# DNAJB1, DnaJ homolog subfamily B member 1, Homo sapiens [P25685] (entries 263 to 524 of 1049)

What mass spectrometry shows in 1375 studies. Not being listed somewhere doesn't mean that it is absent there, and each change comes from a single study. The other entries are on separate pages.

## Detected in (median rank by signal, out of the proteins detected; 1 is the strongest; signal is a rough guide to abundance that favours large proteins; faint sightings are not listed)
* HMy2.C1R cells	#1200 of 7700 (1 study)
* HCA2 fibroblasts	#600 of 2000 (1 study)
* peripheral blood mononuclear cells	#1000 of 5900 (5 studies, 760 to 2400)
* neuroblastoma cells	#700 of 2700 (2 studies, 600 to 800)
* HEK293 Flp-In cells	#1200 of 8400 (1 study)
* PL-21 cells	#1000 of 5700 (1 study)
* colon organoids	#790 of 3300 (3 studies, 670 to 1000)
* saliva	#470 of 1200 (1 study)
* AML cells	#1000 of 5800 (4 studies, 620 to 1700)
* MCF-7 cells	#890 of 4200 (35 studies, middle half 730 to 1100)
* 1BR3-hTERT cells	#1200 of 7400 (1 study)
* JSQ-3 cells	#780 of 3300 (1 study)
* pancreatic cancer cell lines	#820 of 3500 (1 study)
* NBL-S cells	#870 of 3900 (1 study)
* EA.hy926 cells	#1200 of 7900 (2 studies, 1100 to 1400)
* HepAD38 cells	#920 of 4400 (1 study)
* Huh-7 Lunet cells	#730 of 2700 (1 study)
* OCI-AML5 cells	#1100 of 5900 (1 study)
* DU145 cells	#1100 of 6200 (2 studies, 730 to 1500)
* LM3 cells	#1000 of 5300 (1 study)
* induced pluripotent stem cells	#1200 of 7200 (19 studies, middle half 1100 to 1600)
* HGEK-16 gingival keratinocytes (Homo sapiens with Aggregatibacter actinomycetemcomitans)	#810 of 3300 (1 study)
* U1 cells (Homo sapiens with Human immunodeficiency virus 1)	#1100 of 6400 (1 study)
* uterine fluid	#700 of 2400 (1 study)
* NCI-H929 cells	#1300 of 8500 (1 study)
* 451Lu cells	#890 of 4000 (1 study)
* iPSC-derived neural cells	#1300 of 8300 (1 study)
* H1792 cells	#760 of 2900 (1 study)
* PEO1 cells	#1100 of 6300 (1 study)
* MFM223 and MDA-MB-231 cells	#1200 of 6900 (1 study)
* HEK293T cells	#980 of 4700 (50 studies, middle half 840 to 1200)
* iPSC-derived cardiac cells	#1200 of 6800 (1 study)
* melanoma tumor	#750 of 2700 (1 study)
* buccal epithelial cells	#300 of 440 (1 study)
* ME-1 cells	#1100 of 5800 (1 study)
* kidney tubular epithelial cells	#1400 of 9200 (1 study)
* COR-L24 cells	#1300 of 8500 (1 study)
* CHLA-266 cells	#760 of 2700 (1 study)
* MRC-5 cells	#1000 of 4700 (2 studies, 920 to 1100)
* PC-3 and PC-3M cells	#740 of 2600 (1 study)
* HEK293 cells	#1100 of 5500 (52 studies, middle half 850 to 1300)
* pericytes	#1200 of 6500 (1 study)
* LNCaP cells	#1000 of 5000 (8 studies, middle half 820 to 1400)
* brain microvascular endothelial cells	#1000 of 4900 (5 studies, 700 to 1200)
* AsPC-1 cells	#930 of 4000 (3 studies, 720 to 960)
* T-REx-293 cells	#1200 of 7100 (2 studies, 1100 to 1400)
* SK-HEP-1 cells	#900 of 3600 (1 study)
* motor cortex	#820 of 3000 (1 study)
* HAP1 cells	#1200 of 7000 (12 studies, middle half 1100 to 1400)
* iPSC-derived cardioids	#1000 of 4600 (1 study)
* T cells	#910 of 3700 (7 studies, 270 to 1200)
* GAMG cells	#1300 of 7000 (2 studies, 920 to 1600)
* HT-1080 cells	#1100 of 5000 (5 studies, 640 to 1500)
* HMC3 cells	#1400 of 8100 (2 studies, 900 to 1800)
* Ramos cells	#1000 of 4500 (5 studies, 920 to 1400)
* intestinal epithelial cell monolayers	#1100 of 5500 (1 study)
* MelJuSo cells	#1100 of 5000 (2 studies, 1000 to 1200)
* cancer cell lines	#1300 of 6900 (2 studies, 600 to 1900)
* SIG-M5 cells	#1200 of 5800 (1 study)
* alveolar type 2 epithelial cells	#770 of 2600 (1 study)
* KG-1a cells	#1200 of 6000 (1 study)
* HCCLM3 cells	#1200 of 5800 (1 study)
* MKN45 cells	#750 of 2400 (1 study)
* skin dermal-epidermal junction	#460 of 920 (1 study)
* HEK293T cells (Homo sapiens with Human immunodeficiency virus 1)	#450 of 880 (1 study)
* MCF7 and T47D cells	#1300 of 7400 (1 study)
* sputum	#650 of 1800 (3 studies, 330 to 690)
* Caki-2 cells	#870 of 3300 (1 study)
* MOLM-13 cells	#1100 of 4800 (4 studies, 990 to 1200)
* cerebral organoids	#1200 of 5700 (8 studies, middle half 1100 to 1200)
* A673 cells	#1200 of 5900 (2 studies, 450 to 1900)
* OCI-AML3 cells	#1000 of 4300 (3 studies, 680 to 1500)
* pancreatic stellate cells	#1000 of 4200 (1 study)
* choroid plexus organoids	#1200 of 6300 (1 study)
* transplanted colon organoids	#1100 of 4700 (1 study)
* Flp-In 293 cells	#1300 of 7700 (1 study)
* tumor pericytes	#1100 of 5600 (1 study)
* blood	#900 of 3400 (1 study)
* RT-112 cells	#780 of 2600 (2 studies, 730 to 830)
* LM2 cells	#1300 of 7400 (1 study)
* Ewing sarcoma xenograft tumors (Homo sapiens with Mus musculus)	#1200 of 5600 (1 study)
* tumor interstitial fluid	#730 of 2200 (1 study)
* SCaBER cells	#1100 of 5400 (1 study)
* JJN-3 cells	#1400 of 8400 (1 study)
* SW1463 cells	#1400 of 8600 (1 study)
* NLF cells	#930 of 3600 (1 study)
* intermediate monocytes	#1000 of 4100 (1 study)
* NUGC-4 cells	#750 of 2300 (1 study)
* IGROV1 cells	#1100 of 5200 (1 study)
* fibroblasts (Homo sapiens with Human betaherpesvirus 5)	#1300 of 6900 (1 study)
* iPSC-derived midbrain dopaminergic neurons	#1300 of 6800 (2 studies, 970 to 1600)
* 3D bone model	#910 of 3300 (1 study)
* endometrium	#990 of 4000 (1 study)
* iPSC-derived dopaminergic neurons	#1500 of 8800 (1 study)
* HD-MB03 cells	#1000 of 4300 (2 studies, 530 to 1500)
* CHME3 cells	#970 of 3800 (1 study)
* Merkel cell carcinoma xenograft tumor (Homo sapiens with Mus musculus)	#1600 of 11000 (1 study)
* A1847 cells	#1100 of 4400 (1 study)
* urothelial tumoroids	#980 of 3800 (1 study)
* HPAC cells	#780 of 2400 (3 studies, 540 to 1100)
* articular chondrocytes	#1400 of 7200 (1 study)
* U-87 MG cells	#1100 of 5200 (4 studies, 630 to 1300)
* CD4+ T cells	#1100 of 5200 (4 studies, 950 to 2200)
* NCH82 cells	#820 of 2600 (1 study)
* A549-ACE2 cells	#1200 of 5700 (3 studies, 800 to 1200)
* MM.1S cells	#1200 of 5600 (8 studies, middle half 930 to 1300)
* colon goblet cells	#1300 of 6800 (1 study)
* iPSC-derived podocytes	#940 of 3400 (1 study)
* bile duct	#1100 of 4600 (1 study)
* A549 cells (Homo sapiens with Influenza B virus)	#1200 of 5300 (1 study)
* THP-1 cells	#1100 of 4600 (18 studies, middle half 940 to 1300)
* CD8+ CAR-T cells	#1300 of 6400 (1 study)
* patient-derived tumoroids	#1300 of 6600 (1 study)
* iPS cells	#950 of 3400 (5 studies, 830 to 1100)
* OMM2.5 cells	#950 of 3400 (1 study)
* A549-ACE2 cells (Homo sapiens with Severe acute respiratory syndrome coronavirus 2)	#1200 of 5700 (3 studies, 820 to 1300)
* colorectal adenoma	#1200 of 5200 (2 studies, 990 to 1400)
* pancreatic ductal adenocarcinoma cells	#620 of 1400 (1 study)
* HL-60 cells	#1100 of 4600 (6 studies, 740 to 1600)
* MM6 cells	#1300 of 5900 (1 study)
* retinal pigment epithelium	#1400 of 7100 (1 study)
* CFPAC-1 cells	#770 of 2200 (2 studies, 610 to 930)
* Mono-Mac-6 cells	#1300 of 6000 (1 study)
* astrocytes (Homo sapiens with Severe acute respiratory syndrome coronavirus 2)	#1200 of 5600 (1 study)
* ReN-derived astrocytes	#800 of 2300 (1 study)
* astrocytes (Homo sapiens with Human immunodeficiency virus 1 with Severe acute respiratory syndrome coronavirus 2)	#1200 of 5600 (1 study)
* H4 neuroglioma cells	#980 of 3500 (1 study)
* SNU-387 cells	#1300 of 6300 (2 studies, 790 to 1900)
* valve interstitial cells	#1500 of 7600 (1 study)
* maternal-fetal contact region	#580 of 1200 (1 study)
* endothelial colony forming cells	#1500 of 8300 (1 study)
* iPSC-derived microglia	#1300 of 6500 (3 studies, 1300 to 1400)
* pancreatic islets	#1100 of 4700 (3 studies, 950 to 2700)
* cultured breast cell line	#1400 of 6900 (1 study)
* embryo	#580 of 1200 (1 study)
* mesenchymal stem cells	#1300 of 6300 (3 studies, 650 to 1800)
* SET-2 cells	#1300 of 5900 (1 study)
* THP-1 cells (Homo sapiens with Semliki Forest virus)	#1200 of 4900 (1 study)
* Huh7 cells (Homo sapiens with Poliovirus)	#720 of 1800 (1 study)
* B cells	#910 of 2900 (3 studies, 800 to 990)
* IMR-90 cells	#1500 of 7500 (1 study)
* BeWo b30 cells	#1100 of 4000 (1 study)
* cervical squamous cell carcinoma cells	#1400 of 6300 (1 study)
* CD3+ T cells	#940 of 3100 (1 study)
* ACH-3P cells	#860 of 2600 (1 study)
* HEK293T cells (Homo sapiens with Human immunodeficiency virus 2)	#490 of 820 (1 study)
* CaOV3 cells	#1200 of 5000 (1 study)
* LNCaP-abl cells	#740 of 1900 (1 study)
* BJ-5ta cells	#1400 of 6400 (1 study)
* semen	#720 of 1800 (1 study)
* skin	#1000 of 3600 (8 studies, middle half 910 to 1300)
* 92-1 cells	#930 of 2900 (1 study)
* NCI-H838 cells	#960 of 3100 (1 study)
* HCT-15 cells	#1300 of 5900 (2 studies, 1200 to 1400)
* NCI-H1650 cells	#990 of 3300 (1 study)
* H4 cells	#1200 of 5100 (1 study)
* primary hepatocytes	#1300 of 5400 (2 studies, 1100 to 1400)
* OVCAR-8 cells	#1300 of 6000 (3 studies, 1200 to 1400)
* H9 embryonic stem cells	#1200 of 4600 (1 study)
* THP-1 macrophages (Homo sapiens with Vaccinia virus)	#1500 of 7200 (1 study)
* HFF-1 cells (Homo sapiens with Human betaherpesvirus 5)	#1200 of 5100 (1 study)
* tear fluid	#950 of 3000 (5 studies, 670 to 1500)
* breast cell lines	#840 of 2300 (1 study)
* temporal cortex	#1200 of 4800 (2 studies, 960 to 1500)
* melanoma	#1500 of 7300 (3 studies, 540 to 1600)
* midbrain organoids	#1200 of 4400 (2 studies, 650 to 1700)
* NCI-H292 cells	#790 of 2000 (1 study)
* endometrial organoids	#570 of 1100 (1 study)
* liver metastasis	#1500 of 7000 (1 study)
* T47D cells	#1100 of 4300 (8 studies, middle half 880 to 1300)
* RPE1 cells	#1100 of 3800 (4 studies, 980 to 1400)
* gingiva	#670 of 1400 (1 study)
* pancreatic duct-like organoids	#1300 of 5200 (2 studies, 850 to 1700)
* regulatory T cells	#980 of 3100 (1 study)
* DKFZ-BT40 cells	#1300 of 5600 (1 study)
* patient-derived glioblastoma cells	#1100 of 4100 (1 study)
* bone marrow reticulocytes	#740 of 1700 (1 study)
* microglia	#1500 of 7200 (1 study)
* pancreatic tumor epithelium	#1000 of 3200 (1 study)
* NB4 cells	#1200 of 4900 (2 studies, 1100 to 1400)
* RERF-LC-KJ cells	#1000 of 3300 (1 study)
* iPSC-derived cardiomyocyte differentiation culture	#1200 of 4400 (1 study)
* EBC-1 cells	#1300 of 5000 (2 studies, 960 to 1500)
* HBEC3-KT cells	#1200 of 4600 (1 study)
* bladder cancer cell lines	#1200 of 4900 (1 study)
* UM-UC-3 cells	#1200 of 4100 (2 studies, 860 to 1500)
* OMM2.3 cells	#1000 of 3300 (1 study)
* SiHa cells (Homo sapiens with Human papillomavirus type 16)	#1100 of 3900 (1 study)
* lymph node perfusate	#690 of 1500 (1 study)
* fibroblasts (Homo sapiens with Murine respirovirus)	#1500 of 7300 (1 study)
* neuroepithelial stem cells	#1000 of 3200 (1 study)
* iPSC-derived midbrain progenitor cells	#1500 of 6700 (1 study)
* Expi293F cells	#1100 of 3400 (1 study)
* neural progenitor cells	#1100 of 4000 (6 studies, 500 to 1500)
* Huh1 cells	#1400 of 5900 (2 studies, 900 to 1900)
* THP-1 macrophages	#1300 of 4800 (9 studies, middle half 1200 to 1400)
* cortical organoids	#1300 of 4900 (4 studies, 880 to 2300)
* trophoblast stem cells	#1300 of 5200 (2 studies, 1100 to 1600)
* iPSC-derived myoblasts	#1400 of 5700 (1 study)
* MKL-1 cells (Homo sapiens with Merkel cell polyomavirus)	#1100 of 3900 (1 study)
* premotor cortex	#1100 of 3700 (1 study)
* CCRF-CEM cells	#1100 of 3600 (1 study)
* SF188 cells	#960 of 2800 (1 study)
* NB1 cells	#1700 of 8300 (2 studies, 1200 to 2100)
* placenta barrier model	#1500 of 7000 (1 study)
* HEK293T cells (Homo sapiens with Severe acute respiratory syndrome coronavirus 2)	#1300 of 5200 (1 study)
* colon	#1200 of 4400 (7 studies, 1000 to 2200)
* HFFF2 cells	#1500 of 6700 (1 study)
* ES-2 cells	#1300 of 4800 (1 study)
* HUVEC	#1500 of 6500 (5 studies, 860 to 2300)
* cancer-associated fibroblasts	#1500 of 6700 (2 studies, 1400 to 1600)
* tear fluid and conjunctival cells	#620 of 1100 (1 study)
* CD8+ T cells	#910 of 2400 (2 studies, 800 to 1000)
* liver spheroids	#1400 of 5900 (1 study)
* hematopoietic stem cells	#1100 of 3500 (1 study)
* 293T cells (Homo sapiens with Severe acute respiratory syndrome coronavirus 2)	#1600 of 7600 (1 study)
* iPSC-derived cardiomyocytes	#1500 of 6200 (5 studies, 870 to 3000)
* PLB-985 cells	#1400 of 5900 (1 study)
* placental villi (Homo sapiens with Zika virus)	#1100 of 3200 (1 study)
* renal proximal tubular epithelial cells	#1600 of 7500 (1 study)
* HSC-6 cells	#1100 of 3200 (1 study)
* PEER cells	#1100 of 3400 (1 study)
* BT40 cells	#1300 of 4600 (1 study)
* SaOS-2 cells	#1600 of 7000 (1 study)
* conventional CD4+ T cells	#1000 of 3000 (1 study)
* Huh7 cells (Homo sapiens with Zika virus)	#800 of 1800 (1 study)
* synovial membrane	#1600 of 7000 (1 study)
* P12-ICHIKAWA cells	#1100 of 3300 (1 study)
* SW1710 cells	#950 of 2500 (1 study)
* brain	#1300 of 4700 (5 studies, 850 to 1800)
* glioblastoma cells	#1100 of 3600 (7 studies, 820 to 1700)
* PNT1A cells	#1400 of 5300 (1 study)
* hippocampus	#1200 of 4200 (3 studies, 870 to 1400)
* NUGC cells	#910 of 2200 (1 study)
* renal proximal tubular epithelial cells (Homo sapiens with BK polyomavirus)	#1700 of 7500 (1 study)
* nasal mucosa	#1200 of 4000 (1 study)
* anterior lens capsule	#1400 of 5500 (1 study)
* T24 cells	#1300 of 4400 (4 studies, 970 to 1600)
* brainstem organoids	#1100 of 3000 (1 study)
* kidney tubulointerstitium	#1600 of 6800 (1 study)
* iPSC-derived cortical neurons	#1400 of 5500 (2 studies, 970 to 1900)
* HFE145 cells	#940 of 2400 (1 study)
* iPSC-derived astrocytes	#1600 of 6800 (4 studies, 1400 to 1700)
* LOUCY cells	#1200 of 3600 (1 study)
* ERα-CALUX cells	#1300 of 4700 (1 study)
* rectal cancer	#1200 of 4000 (1 study)
* Hep3B2.1-7 cells	#1600 of 6600 (1 study)
* epithelial cells	#1000 of 2900 (1 study)
* SD-1 cells	#1500 of 5700 (1 study)
* cartilage chondrocytes	#1100 of 3100 (1 study)
* skin-derived mast cells	#1200 of 4100 (1 study)
* UPMD2 cells	#1100 of 3200 (1 study)
* saliva (microbial community with Homo sapiens)	#660 of 1100 (1 study)
* HPB-ALL cells	#1100 of 3200 (1 study)
* fibroblasts	#1600 of 6800 (5 studies, 1400 to 2200)
* NCI-H23 cells	#1400 of 5400 (2 studies, 1000 to 1900)
* imBMEP-A cells	#1200 of 3500 (1 study)
* frontal cortex	#1200 of 3900 (4 studies, 430 to 1700)
* naive B cells	#1100 of 3300 (2 studies, 860 to 1400)
* MOLT-16 cells	#1200 of 3400 (1 study)
* HPDE cells	#1000 of 2500 (1 study)
* MO3.13 cells	#980 of 2400 (2 studies, 830 to 1100)